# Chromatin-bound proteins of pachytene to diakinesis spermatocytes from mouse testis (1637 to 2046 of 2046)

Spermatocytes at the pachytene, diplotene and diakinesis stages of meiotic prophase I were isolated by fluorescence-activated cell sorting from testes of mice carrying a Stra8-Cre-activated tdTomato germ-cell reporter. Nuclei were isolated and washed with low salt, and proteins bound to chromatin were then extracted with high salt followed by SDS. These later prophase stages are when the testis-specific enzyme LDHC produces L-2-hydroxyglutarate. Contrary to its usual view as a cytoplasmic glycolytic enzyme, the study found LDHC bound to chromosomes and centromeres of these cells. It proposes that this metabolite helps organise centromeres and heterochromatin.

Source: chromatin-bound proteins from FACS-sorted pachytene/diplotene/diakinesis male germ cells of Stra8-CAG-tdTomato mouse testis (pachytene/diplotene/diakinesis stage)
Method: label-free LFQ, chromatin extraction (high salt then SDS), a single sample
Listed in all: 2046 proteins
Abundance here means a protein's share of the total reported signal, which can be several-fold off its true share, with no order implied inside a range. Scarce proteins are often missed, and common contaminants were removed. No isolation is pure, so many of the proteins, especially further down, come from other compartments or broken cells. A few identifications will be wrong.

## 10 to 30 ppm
Aar2 [Q9D2V5]; Acad10 [Q8K370]; Acly [Q91V92]; Acot8 [P58137]; Acrbp [Q3V140]; Aff4 [Q9ESC8]; Agfg1 [Q8K2K6]; Ak8 [Q32M07]; Ankrd13a [Q80UP5]; Anp32b [Q9EST5]; Ap2a2 [P17427]; Ap3b1 [Q9Z1T1].
Aplf [Q9D842]; Aplp2 [Q06335]; Arb2a [Q3TNH5]; Arfgap2 [Q99K28]; Arhgap29 [Q8CGF1]; Arl6ip4 [Q9JM93]; Arpc4 [P59999]; Ascc3 [E9PZJ8]; Asrgl1 [Q8C0M9]; Atad2b [E9Q166]; Atf2 [P16951]; Atp13a1 [Q9EPE9].
Atp2b4/Atp2b1 [Q6Q477]; Atp6v1b2 [P62814]; Baiap2 [Q8BKX1]; Bbs4 [Q8C1Z7]; Bcap29 [Q61334]; Bri3bp [Q8BXV2]; C2cd5 [Q7TPS5]; Cad [B2RQC6]; Capzb [P47757]; Ccdc138 [Q0VF22]; Ccdc181 [Q80ZU5]; Ccdc65 [Q8VHI7].
Ccnt2 [Q7TQK0]; Cdc23 [Q8BGZ4]; Cdk9 [Q99J95]; Celf2 [Q9Z0H4]; Cenpe [Q6RT24]; Cenpi [Q8K1K4]; Cenpt [Q3TJM4]; Cep85 [Q8BMK0]; Cfap44 [E9Q5M6]; Cfap46 [E9Q2C0]; Cfap54 [Q8C6S9]; Chd5 [A2A8L1].
Chlsn [Q9CXL3]; Ckap2l [Q7TS74]; Clpx [Q9JHS4]; Clta [O08585]; Cluap1 [Q8R3P7]; Cog5 [Q8C0L8]; Coro1c [Q9WUM4]; Cpt2 [P52825]; Ctc1 [Q5SUQ9]; Cul1 [Q9WTX6]; Cul2 [Q9D4H8]; Cul4a [Q3TCH7].
Cwf19l1 [Q8CI33]; Cyb5r3 [Q9DCN2]; Daw1 [D3Z7A5]; Dcaf13 [Q6PAC3]; Dctn1 [O08788]; Dctn4 [Q8CBY8]; Ddx54 [Q8K4L0]; Ddx56 [Q9D0R4]; Dgcr8 [Q9EQM6]; Dhx37 [Q6NZL1]; Diaph3 [Q9Z207]; Dimt1 [Q9D0D4].
Dnah10 [D3YYQ8]; Dnai3 [B2RY71]; Dnai4 [E9PYY5]; Dnm2 [P39054]; Dock7 [Q8R1A4]; Dpcd [Q8BPA8]; Dsn1 [Q9CYC5]; Dsp [E9Q557]; Dtd1 [Q9DD18]; Dync1i2 [O88487]; Ect2 [Q07139]; Efcab5 [A0JP43].
Eif2b2 [Q99LD9]; Eif2b4 [Q61749]; Eif2s3x [Q9Z0N1]; Eif3j1/Eif3j2 [Q3UGC7]; Eif4g1 [Q6NZJ6]; Elf2 [Q9JHC9]; Elp3 [Q9CZX0]; Emc1 [Q8C7X2]; Emc2 [Q9CRD2]; Eml4 [Q3UMY5]; Epb41l2 [O70318]; Epc1 [Q8C9X6].
Eprs1 [Q8CGC7]; Ercc4 [Q9QZD4]; Esf1 [Q3V1V3]; Ezh1 [P70351]; Fam120b [Q6RI63]; Fam91a1 [Q3UVG3]; Fbxo28 [Q8BIG4]; Fibp [Q9JI19]; Fsip2 [A2ARZ3]; Gatad1 [Q920S3]; Ggn [Q80WJ1]; Gle1 [Q8R322].
Glg1 [Q61543]; Glud1 [P26443]; Gnb2/Gnb4 [P62880]; Golga2 [Q921M4]; Golga3 [P55937]; Gpatch11 [Q3UFS4]; Gtf2f1 [Q3THK3]; Gtf3c4 [Q8BMQ2]; Gtf3c5 [Q8R2T8]; H1-5 [P43276]; Haus6 [Q6NV99]; Hectd4 [E9Q2E4].
Hmg20a [Q9DC33]; Hmgn3 [Q9DCB1]; Hnrnph2 [P70333]; Iho1 [Q6PDM4]; Ints2 [Q80UK8]; Ints9 [Q8K114]; Ipo4 [Q8VI75]; Isg20l2 [Q3U1G5]; Kansl3 [A2RSY1]; Kif18b [Q6PFD6]; Kifc3 [O35231]; Kmt5c [Q6Q783].
Kpna1 [Q60960]; Kri1 [Q8VDQ9]; Larp4b [Q6A0A2]; Lars1 [Q8BMJ2]; Lin9 [Q8C735]; Lnpk [Q7TQ95]; Lrpprc [Q6PB66]; Lrrc40 [Q9CRC8]; Lrrc46 [Q9DAP0]; Lrrcc1 [Q69ZB0]; Lsg1 [Q3UM18]; Ltv1 [Q6NSQ7].
Ly6k [Q9CWP4]; Mapre3 [Q6PER3]; Mars1 [Q68FL6]; Mcm3 [P25206]; Meiob [Q9D513]; Metap1 [Q8BP48]; Mettl3 [Q8C3P7]; Morc2b [Q8C5W4]; Mtmr2 [Q9Z2D1]; Mtmr9 [Q9Z2D0]; Mtpap [Q9D0D3]; Myl12b [Q3THE2].
Myo1c [Q9WTI7]; Myo9a [Q8C170]; Naa25 [Q8BWZ3]; Naa30 [Q8CES0]; Naa35 [Q6PHQ8]; Ncapg2 [Q6DFV1]; Ndufa8 [Q9DCJ5]; Ndufa9 [Q9DC69]; Nedd1 [P33215]; Nek4 [Q9Z1J2]; Nelfa [Q8BG30]; Neurl4 [Q5NCX5].
Nf1 [Q04690]; Nfxl1 [E9Q8I7]; Nlrp4c [Q3TKR3]; Nmnat1 [Q9EPA7]; Noc2l [Q9WV70]; Nol6 [Q8R5K4]; Nol7 [Q9D7Z3]; Nol9 [Q3TZX8]; Nomo1 [Q6GQT9]; Nr2c2 [P49117]; Nsun2 [Q1HFZ0]; Ntmt1 [Q8R2U4].
Nuf2 [Q99P69]; Numb [Q9QZS3]; Odad4 [Q9D4B2]; Orc1 [Q9Z1N2]; Osbpl8 [B9EJ86]; Otud6a [Q6IE21]; P4hb [P09103]; Paat [Q9D2Q3]; Papola [Q61183]; Parp2 [O88554]; Pcna [P17918]; Pcnt [P48725].
Pdia5 [Q921X9]; Pdk3 [Q922H2]; Pex11g [Q6P6M5]; Pfkp [Q9WUA3]; Pgap1 [Q3UUQ7]; Pi4ka [E9Q3L2]; Picalm [Q7M6Y3]; Pisd [Q8BSF4]; Polr1a [O35134]; Pop1 [Q9D4G5]; Ppp1r12a [Q9DBR7]; Prkdc [P97313].
Psmc6 [P62334]; Psmd12 [Q9D8W5]; Psmd6 [Q99JI4]; Qars1 [Q8BML9]; Rad21l1 [A2AU37]; Rad54b [Q6PFE3]; Ralgapa1 [Q6GYP7]; Ranbp9 [P69566]; Rapgef6 [Q5NCJ4]; Rbpj [P31266]; Rec8 [Q8C5S7]; Reps1 [O54916].
Rfc3 [Q8R323]; Rimbp3 [Q3V0F0]; Riox2 [Q8CD15]; Rmdn3 [Q3UJU9]; Rnf20 [Q5DTM8]; Rpa3 [Q9CQ71]; Rpl7l1 [Q9D8M4]; Rrp7a [Q9D1C9]; Rybp [Q8CCI5]; Samd4b [Q80XS6]; Sanbr [Q68FF0]; Sart3 [Q9JLI8].
Scaf11 [E9PZM7]; Scrib [Q80U72]; Sec61a1/Sec61a2 [P61620]; Sec63 [Q8VHE0]; Senp7 [Q8BUH8]; Sepsecs [Q6P6M7]; Serf2 [P84102]; Sgpl1 [Q8R0X7]; Shmt2 [Q9CZN7]; Smg1 [Q8BKX6]; Smg8 [Q8VE18]; Smg9 [Q9DB90].
Snrnp35 [Q9D384]; Sp2 [Q9D2H6]; Spag1 [Q80ZX8]; Spryd7 [Q3TFQ1]; Srp54 [P14576]; Srp72 [E9Q740]; Stoml2 [Q99JB2]; Suds3 [Q8BR65]; Supv3l1 [Q80YD1]; Taf3 [Q5HZG4]; Taf9b [Q6NZA9]; Tekt2 [Q922G7].
Tfam [P40630]; Tjp1 [P39447]; Top3a [O70157]; Tsga10 [Q6NY15]; Ttc8 [Q8VD72]; Ttk [P35761]; Ttll1 [Q91V51]; Tubgcp2 [Q921G8]; Tufm [Q8BFR5]; Txlna [Q6PAM1]; Txnl1 [Q8CDN6]; Ubap2 [Q91VX2].
Ube2m [P61082]; Ubxn4 [Q8VCH8]; Utp14b [Q6EJB6]; Wdr3 [Q8BHB4]; Wdr6 [Q99ME2]; Wrap53 [Q8VC51]; Xpo5 [Q924C1]; Yars1 [Q91WQ3]; Yju2b [Q9D516]; Zfc3h1 [B2RT41]; Zfhx3 [Q61329]; Zfp407 [G3UVV3].
Zgpat [Q8VDM1]; Zmynd15 [Q8C0R7]; Znf143 [O70230]; Znf512 [Q69Z99].

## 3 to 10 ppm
Abhd12 [Q99LR1]; Actr3 [Q99JY9]; Aebp2 [Q9Z248]; Afdn [Q9QZQ1]; Anxa11 [P97384]; Anxa2 [P07356]; Arf6 [P62331]; Arhgef7 [Q9ES28]; Arid3b [Q9Z1N7]; Arl14ep [Q8BIX3]; Ascc2 [Q91WR3]; Banp [Q8VBU8]; Bend2 [A0A140LIQ5]; Bltp1 [A2AAE1]; Brca1 [P48754]; Caap1 [Q8VDY9]; Cab39 [Q06138].
Cabin1 [G3X8Q1]; Calcoco1 [Q8CGU1]; Carnmt1 [Q80UY1]; Ccdc71l [E9Q4T4]; Ccdc86 [Q9JJ89]; Ccdc89 [Q9DA73]; Cep162 [Q6ZQ06]; Cmtr1 [Q9DBC3]; Cpne1 [Q8C166]; Ctbp1 [O88712]; Ctcf [Q61164]; Cwc25 [Q9DBF7]; Ddx31 [Q6NZQ2]; Ddx49 [Q4FZF3]; Ddx51 [Q6P9R1]; Dennd1a [Q8K382]; Dhx33 [Q80VY9].
Dnaaf5 [B9EJR8]; Edc3 [Q8K2D3]; Edrf1 [Q6GQV7]; Eif2b3 [B1AUN3]; Elp2 [Q91WG4]; Emc3 [Q99KI3]; Epb41l5 [Q8BGS1]; Eps15l1 [Q60902]; Fam76b [Q80XP8]; Fancd2 [Q80V62]; Fanci [Q8K368]; Flii [Q9JJ28]; Flot2 [Q60634]; Fsaf1 [Q8CIL4]; Gabpa [Q00422]; Gar1 [Q9CY66]; Gpbp1 [Q6NXH3].
Gps1 [Q99LD4]; Hexa [P29416]; Hormad2 [Q5SQP1]; Iars1 [Q8BU30]; Ibtk [Q6ZPR6]; Ift20 [Q61025]; Ino80c [Q8BHA0]; Kdm2b [Q6P1G2]; Mark3 [Q03141]; Mecp2 [Q9Z2D6]; Mettl16 [Q9CQG2]; Mios [Q8VE19]; Mis18bp1 [Q80WQ8]; Mon2 [Q80TL7]; Mov10 [P23249]; Mprip [P97434]; Mreg [Q6NVG5].
Mtif2 [Q91YJ5]; Naa15/Naa16 [Q80UM3]; Ncapd2 [Q8K2Z4]; Nepro [Q8R2U2]; Nkiras2 [Q9CR56]; Nle1 [Q8VEJ4]; Noc3l [Q8VI84]; Nudc [O35685]; Ogdh [Q60597]; Pabpc4 [Q91YZ8]; Parn [Q8VDG3]; Pigo [Q9JJI6]; Plcb3 [P51432]; Pno1 [Q9CPS7]; Pold3 [Q9EQ28]; Poldip2 [Q91VA6]; Ppp1r12b [Q8BG95].
Pwp1 [Q99LL5]; Rad23b [P54728]; Rad51ap1 [Q8C551]; Rbbp8 [Q80YR6]; Rbmx2 [Q8R0F5]; Riok1 [Q922Q2]; RtcA [Q9D7H3]; Sdcbp [O08992]; Senp1 [P59110]; Setdb2 [Q8C267]; Snap23 [O09044]; Sptbn1 [Q62261]; Srfbp1 [Q9CZ91]; Stub1 [Q9WUD1]; Taf1 [Q80UV9]; Taf1b [P97358]; Tars1 [Q9D0R2].
Tbc1d10b [Q8BHL3]; Tbc1d5 [Q80XQ2]; Tcea1 [P10711]; Tecr [Q9CY27]; Tmco1 [Q921L3]; Trim33 [Q99PP7]; Ubp1 [Q811S7]; Uhrf2 [Q7TMI3]; Usp26 [Q99MX1]; Usp3 [Q91W36]; Usp9y/Usp9x [F8VPU6]; Utp14a [Q640M1]; Wapl [Q65Z40]; Wdr1 [O88342]; Wdr89 [Q9D0R9]; Ythdf1 [P59326]; Znf131 [Q8K3J5].
Znf598 [Q80YR4]; Znf771 [Q8BJ90].

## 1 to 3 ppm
Adarb1 [Q91ZS8]; Atad5 [Q4QY64]; Cdyl [Q9WTK2]; Cttn [Q60598]; FAM120A [Q6A0A9]; Jup [Q02257]; Mcm5 [P49718]; Sptan1 [P16546]; Wiz [O88286].